== Proteome of untreated Stat3-deleted mouse hypothalamic CLU177 cells overexpressing LepRb (rows 1–257 of 4119) ==

CLU177 is an immortalized mouse hypothalamic neuronal line, here made to overexpress the leptin receptor LepRb. STAT3 is the main transcription factor activated downstream of LepRb. A paired-guide CRISPR–Cas9 deletion of Stat3 was made, and a single edited clone was expanded. The cells were briefly serum-starved and harvested without leptin, and whole-cell protein was measured by label-free mass spectrometry.

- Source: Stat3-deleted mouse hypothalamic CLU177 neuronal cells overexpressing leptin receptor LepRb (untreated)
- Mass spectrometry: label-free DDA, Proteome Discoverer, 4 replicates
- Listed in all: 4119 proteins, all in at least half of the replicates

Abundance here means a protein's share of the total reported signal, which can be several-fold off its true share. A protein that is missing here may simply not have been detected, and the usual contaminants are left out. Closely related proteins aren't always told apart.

Vimentin (Vim): 2.4%; Filamin-A (Flna): 1.7%; Heat shock cognate 71 kDa protein (Hspa8): 1.6%; Elongation factor 1-alpha 1 (Eef1a1): 1.5%; Myosin-9 (Myh9): 1.4%; Heat shock protein HSP 90-beta (Hsp90ab1): 1.2%; Pyruvate kinase PKM (Pkm): 1.1%; Elongation factor 2 (Eef2): 1.1%; Histone H4 (H4c1): 1%; Glyceraldehyde-3-phosphate dehydrogenase (Gapdh): 1%; Filamin-B (Flnb): 0.82%; Alpha-enolase (Eno1): 0.8%; Nucleolin (Ncl): 0.76%; Plectin (Plec): 0.75%; Annexin A2 (Anxa2): 0.67%; Endoplasmin (Hsp90b1): 0.65%; Histone H2B type 2-B (H2bc18): 0.64%; Heat shock protein HSP 90-alpha (Hsp90aa1): 0.64%.
Protein disulfide-isomerase A3 (Pdia3): 0.63%; 60 kDa heat shock protein, mitochondrial (Hspd1): 0.63%; Transitional endoplasmic reticulum ATPase (Vcp): 0.62%; Prelamin-A/C (Lmna): 0.61%; Phosphoglycerate kinase 1 (Pgk1): 0.58%; Stress-70 protein, mitochondrial (Hspa9): 0.55%; Endoplasmic reticulum chaperone BiP (Hspa5): 0.51%; Heterogeneous nuclear ribonucleoproteins A2/B1 (Hnrnpa2b1): 0.51%; Vinculin (Vcl): 0.5%; Calreticulin (Calr): 0.48%; ATP synthase F(1) complex catalytic subunit beta, mitochondrial (Atp5f1b): 0.47%; Peroxiredoxin-1 (Prdx1): 0.45%; Talin-1 (Tln1): 0.45%; Protein S100-A6 (S100a6): 0.45%; Annexin A5 (Anxa5): 0.42%; Nucleophosmin (Npm1): 0.42%; Elongation factor 1-gamma (Eef1g): 0.41%; Heterogeneous nuclear ribonucleoprotein K (Hnrnpk): 0.38%.
Exportin-2 (Cse1l): 0.35%; Protein disulfide-isomerase (P4hb): 0.33%; Peptidyl-prolyl cis-trans isomerase A (Ppia): 0.32%; Stress-induced-phosphoprotein 1 (Stip1): 0.32%; Cofilin-1 (Cfl1): 0.31%; Annexin A1 (Anxa1): 0.31%; High mobility group protein B1 (Hmgb1): 0.31%; Proliferating cell nuclear antigen (Pcna): 0.29%; Heterogeneous nuclear ribonucleoprotein U (Hnrnpu): 0.29%; ATP synthase F(1) complex subunit alpha, mitochondrial (Atp5f1a): 0.29%; Small ribosomal subunit protein uS3 (Rps3): 0.28%; Malate dehydrogenase, mitochondrial (Mdh2): 0.28%; Small ribosomal subunit protein eS1 (Rps3a): 0.28%; Serpin H1 (Serpinh1): 0.27%; T-complex protein 1 subunit beta (Cct2): 0.27%; Fructose-bisphosphate aldolase A (Aldoa): 0.27%; T-complex protein 1 subunit theta (Cct8): 0.26%; Small ribosomal subunit protein uS2 (Rpsa): 0.26%.
Heterogeneous nuclear ribonucleoprotein A3 (Hnrnpa3): 0.26%; Filamin-C (Flnc): 0.26%; 14-3-3 protein zeta/delta (Ywhaz): 0.26%; Moesin (Msn): 0.26%; Alpha-actinin-1 (Actn1): 0.25%; Transgelin-2 (Tagln2): 0.25%; T-complex protein 1 subunit gamma (Cct3): 0.25%; Alpha-actinin-4 (Actn4): 0.25%; D-3-phosphoglycerate dehydrogenase (Phgdh): 0.24%; Fatty acid synthase (Fasn): 0.24%; Polyadenylate-binding protein 1 (Pabpc1): 0.24%; Tubulin beta-5 chain (Tubb5): 0.24%; Large ribosomal subunit protein uL30 (Rpl7): 0.23%; Large ribosomal subunit protein eL6 (Rpl6): 0.23%; Large ribosomal subunit protein uL3 (Rpl3): 0.23%; Small ribosomal subunit protein eS4 (Rps4x): 0.23%; Large ribosomal subunit protein uL4 (Rpl4): 0.23%; 14-3-3 protein epsilon (Ywhae): 0.23%.
SERPINE1 mRNA-binding protein 1 (Serbp1): 0.23%; Small ribosomal subunit protein uS13 (Rps18): 0.23%; Ubiquitin-like modifier-activating enzyme 1 (Uba1): 0.22%; Clathrin heavy chain 1 (Cltc): 0.22%; Small ribosomal subunit protein eS19 (Rps19): 0.22%; Fascin (Fscn1): 0.22%; Profilin-1 (Pfn1): 0.22%; Heterogeneous nuclear ribonucleoprotein M (Hnrnpm): 0.22%; Heterogeneous nuclear ribonucleoprotein A1 (Hnrnpa1): 0.22%; Cytoplasmic dynein 1 heavy chain 1 (Dync1h1): 0.22%; GTP-binding nuclear protein Ran (Ran): 0.22%; Small ribosomal subunit protein RACK1 (Rack1): 0.21%; Elongation factor 1-delta (Eef1d): 0.21%; C-1-tetrahydrofolate synthase, cytoplasmic (Mthfd1): 0.21%; Spectrin alpha chain, non-erythrocytic 1 (Sptan1): 0.2%; Small ribosomal subunit protein uS5 (Rps2): 0.2%; Histone H1.5 (H1-5): 0.2%; Protein phosphatase 1 regulatory subunit 12A (Ppp1r12a): 0.2%.
T-complex protein 1 subunit epsilon (Cct5): 0.2%; Protein disulfide-isomerase A4 (Pdia4): 0.2%; Importin subunit beta-1 (Kpnb1): 0.2%; Small ribosomal subunit protein uS17 (Rps11): 0.19%; Rho-associated protein kinase 2 (Rock2): 0.19%; Cytoskeleton-associated protein 4 (Ckap4): 0.19%; Gelsolin (Gsn): 0.19%; T-complex protein 1 subunit alpha (Tcp1): 0.19%; Large ribosomal subunit protein eL8 (Rpl7a): 0.18%; Heterogeneous nuclear ribonucleoprotein L (Hnrnpl): 0.18%; Annexin A6 (Anxa6): 0.18%; Staphylococcal nuclease domain-containing protein 1 (Snd1): 0.18%; Small ribosomal subunit protein eS7 (Rps7): 0.18%; Eukaryotic translation initiation factor 5A-1 (Eif5a): 0.17%; High mobility group protein B2 (Hmgb2): 0.17%; Nucleoside diphosphate kinase B (Nme2): 0.17%; Large ribosomal subunit protein uL18 (Rpl5): 0.17%; Myb-binding protein 1A (Mybbp1a): 0.17%.
Protein SET (Set): 0.17%; Large ribosomal subunit protein uL23 (Rpl23a): 0.17%; Calnexin (Canx): 0.17%; Large ribosomal subunit protein uL10 (Rplp0): 0.17%; T-complex protein 1 subunit eta (Cct7): 0.17%; Serine hydroxymethyltransferase, mitochondrial (Shmt2): 0.17%; ATP-dependent RNA helicase DDX3X (Ddx3x): 0.16%; Probable ATP-dependent RNA helicase DDX5 (Ddx5): 0.16%; Transketolase (Tkt): 0.16%; Small ribosomal subunit protein uS4 (Rps9): 0.16%; Heat shock protein 105 kDa (Hsph1): 0.16%; Phosphoserine aminotransferase (Psat1): 0.16%; Phosphoglycerate mutase 1 (Pgam1): 0.16%; Large ribosomal subunit protein uL11 (Rpl12): 0.16%; Proliferation-associated protein 2G4 (Pa2g4): 0.16%; Prothymosin alpha (Ptma): 0.16%; Nucleolar RNA helicase 2 (Ddx21): 0.16%; WD repeat-containing protein 1 (Wdr1): 0.16%.
Large ribosomal subunit protein uL2 (Rpl8): 0.16%; Annexin A3 (Anxa3): 0.15%; Large ribosomal subunit protein eL13 (Rpl13): 0.15%; T-complex protein 1 subunit delta (Cct4): 0.15%; Eukaryotic initiation factor 4A-I (Eif4a1): 0.15%; Lamin-B1 (Lmnb1): 0.15%; Large ribosomal subunit protein eL27 (Rpl27): 0.15%; Large ribosomal subunit protein uL24 (Rpl26): 0.15%; Chloride intracellular channel protein 1 (Clic1): 0.14%; Small ribosomal subunit protein eS10 (Rps10): 0.14%; DNA replication licensing factor MCM4 (Mcm4): 0.14%; Prolow-density lipoprotein receptor-related protein 1 (Lrp1): 0.14%; Small ribosomal subunit protein uS9 (Rps16): 0.14%; Aconitate hydratase, mitochondrial (Aco2): 0.14%; Plastin-3 (Pls3): 0.14%; Small ribosomal subunit protein eS8 (Rps8): 0.14%; Triosephosphate isomerase (Tpi1): 0.14%; Heat shock 70 kDa protein 4 (Hspa4): 0.14%.
Small ribosomal subunit protein uS11 (Rps14): 0.14%; Eukaryotic translation initiation factor 3 subunit A (Eif3a): 0.14%; Small ribosomal subunit protein eS25 (Rps25): 0.13%; L-lactate dehydrogenase A chain (Ldha): 0.13%; Eukaryotic translation initiation factor 4 gamma 1 (Eif4g1): 0.13%; Small ribosomal subunit protein uS10 (Rps20): 0.13%; Activator of 90 kDa heat shock protein ATPase homolog 1 (Ahsa1): 0.13%; T-complex protein 1 subunit zeta (Cct6a): 0.13%; Destrin (Dstn): 0.13%; Large ribosomal subunit protein uL1 (Rpl10a): 0.13%; Actin, cytoplasmic 1 (Actb): 0.13%; Ras-related protein Rab-18 (Rab18): 0.12%; Bifunctional purine biosynthesis protein ATIC (Atic): 0.12%; 26S proteasome non-ATPase regulatory subunit 2 (Psmd2): 0.12%; Peptidyl-prolyl cis-trans isomerase B (Ppib): 0.12%; Protein disulfide-isomerase A6 (Pdia6): 0.12%; Small ribosomal subunit protein eS6 (Rps6): 0.12%; Small ribosomal subunit protein eS17 (Rps17): 0.12%.
Nuclear mitotic apparatus protein 1 (Numa1): 0.12%; ADP/ATP translocase 2 (Slc25a5): 0.12%; Small ribosomal subunit protein uS7 (Rps5): 0.12%; Glycine--tRNA ligase (Gars1): 0.12%; Vigilin (Hdlbp): 0.12%; Dynactin subunit 4 (Dctn4): 0.12%; Splicing factor, proline- and glutamine-rich (Sfpq): 0.12%; Rho GDP-dissociation inhibitor 1 (Arhgdia): 0.12%; Multifunctional protein CAD (Cad): 0.12%; Ran GTPase-activating protein 1 (Rangap1): 0.11%; Importin-5 (Ipo5): 0.11%; Large ribosomal subunit protein eL31 (Rpl31): 0.11%; Heterogeneous nuclear ribonucleoprotein Q (Syncrip): 0.11%; Hsc70-interacting protein (St13): 0.11%; Fibronectin (Fn1): 0.11%; Aspartate--tRNA ligase, cytoplasmic (Dars1): 0.11%; Tropomyosin alpha-4 chain (Tpm4): 0.11%; Nuclear migration protein nudC (Nudc): 0.11%.
Heterogeneous nuclear ribonucleoprotein A/B (Hnrnpab): 0.11%; Large ribosomal subunit protein uL22 (Rpl17): 0.11%; Caveolae-associated protein 2 (Cavin2): 0.11%; Spectrin beta chain, non-erythrocytic 1 (Sptbn1): 0.11%; Zyxin (Zyx): 0.11%; Citrate synthase, mitochondrial (Cs): 0.11%; Large ribosomal subunit protein eL18 (Rpl18): 0.11%; Nestin (Nes): 0.11%; 26S proteasome non-ATPase regulatory subunit 11 (Psmd11): 0.11%; ATP-dependent RNA helicase A (Dhx9): 0.11%; Large ribosomal subunit protein uL14 (Rpl23): 0.11%; Cytosol aminopeptidase (Lap3): 0.11%; Poly(rC)-binding protein 1 (Pcbp1): 0.11%; Transcription intermediary factor 1-beta (Trim28): 0.11%; Valine--tRNA ligase (Vars1): 0.11%; Large ribosomal subunit protein uL5 (Rpl11): 0.1%; Reticulon-4 (Rtn4): 0.1%; Dihydropyrimidinase-related protein 2 (Dpysl2): 0.1%.
Large ribosomal subunit protein uL15 (Rpl27a): 0.1%; DNA replication licensing factor MCM3 (Mcm3): 0.1%; Adenosylhomocysteinase (Ahcy): 0.1%; Small ribosomal subunit protein uS15 (Rps13): 0.1%; Myosin-10 (Myh10): 0.1%; Serpin B6 (Serpinb6): 0.1%; Small ribosomal subunit protein uS8 (Rps15a): 0.1%; Asparagine synthetase [glutamine-hydrolyzing] (Asns): 0.099%; Ras GTPase-activating-like protein IQGAP1 (Iqgap1): 0.099%; 6-phosphogluconate dehydrogenase, decarboxylating (Pgd): 0.098%; Adenylyl cyclase-associated protein 1 (Cap1): 0.098%; Programmed cell death 6-interacting protein (Pdcd6ip): 0.098%; Peptidyl-prolyl cis-trans isomerase FKBP4 (Fkbp4): 0.098%; Small ribosomal subunit protein uS12 (Rps23): 0.098%; Serine/threonine-protein phosphatase 2A 65 kDa regulatory subunit A alpha isoform (Ppp2r1a): 0.097%; Myocardin-related transcription factor B (Mrtfb): 0.096%; Peroxiredoxin-2 (Prdx2): 0.095%; Calpain-2 catalytic subunit (Capn2): 0.095%.
Tubulin beta-6 chain (Tubb6): 0.095%; Lupus La protein homolog (Ssb): 0.094%; Solute carrier family 25 member 3 (Slc25a3): 0.093%; Large ribosomal subunit protein eL15 (Rpl15): 0.093%; Glutathione S-transferase P 1 (Gstp1): 0.092%; Catenin alpha-1 (Ctnna1): 0.092%; Cullin-associated NEDD8-dissociated protein 1 (Cand1): 0.091%; Y-box-binding protein 1 (Ybx1): 0.091%; Large ribosomal subunit protein uL13 (Rpl13a): 0.091%; Calponin-3 (Cnn3): 0.091%; Cytosolic non-specific dipeptidase (Cndp2): 0.091%; CAP-Gly domain-containing linker protein 2 (Clip2): 0.09%; Large ribosomal subunit protein eL24 (Rpl24): 0.09%; Large ribosomal subunit protein eL34 (Rpl34): 0.09%; ATP-citrate synthase (Acly): 0.09%; Prostaglandin E synthase 3 (Ptges3): 0.089%; Large ribosomal subunit protein eL20 (Rpl18a): 0.089%; Ras GTPase-activating protein-binding protein 1 (G3bp1): 0.088%.
14-3-3 protein theta (Ywhaq): 0.088%; 26S proteasome regulatory subunit 4 (Psmc1): 0.088%; Tropomyosin alpha-1 chain (Tpm1): 0.085%; U5 small nuclear ribonucleoprotein 200 kDa helicase (Snrnp200): 0.085%; Asparagine--tRNA ligase, cytoplasmic (Nars1): 0.085%; Matrin-3 (Matr3): 0.085%; Myristoylated alanine-rich C-kinase substrate (Marcks): 0.085%; Pre-mRNA-processing-splicing factor 8 (Prpf8): 0.085%; Caveolae-associated protein 1 (Cavin1): 0.084%; Nucleoprotein TPR (Tpr): 0.084%; Serine/arginine-rich splicing factor 1 (Srsf1): 0.084%; Large ribosomal subunit protein eL28 (Rpl28): 0.083%; Actin-related protein 3 (Actr3): 0.083%; DNA replication licensing factor MCM7 (Mcm7): 0.083%; Coatomer subunit gamma-1 (Copg1): 0.083%; Non-selective voltage-gated ion channel VDAC2 (Vdac2): 0.082%; Large ribosomal subunit protein eL14 (Rpl14): 0.082%; Microtubule-associated protein 4 (Map4): 0.082%.
26S proteasome regulatory subunit 6A (Psmc3): 0.082%; Aldehyde dehydrogenase, mitochondrial (Aldh2): 0.082%; Actin-like protein 6A (Actl6a): 0.082%; Peroxiredoxin-6 (Prdx6): 0.081%; Transcription factor BTF3 (Btf3): 0.081%.

The most abundant proteins are vimentin, filamins, HSC70, elongation factors and non-muscle myosin-9, a profile typical of a proliferating cell line. PCNA ranks fairly high, consistent with actively dividing cells. Because the Stat3-deleted cells come from one expanded clone, some features of this proteome may reflect clonal variation rather than loss of STAT3.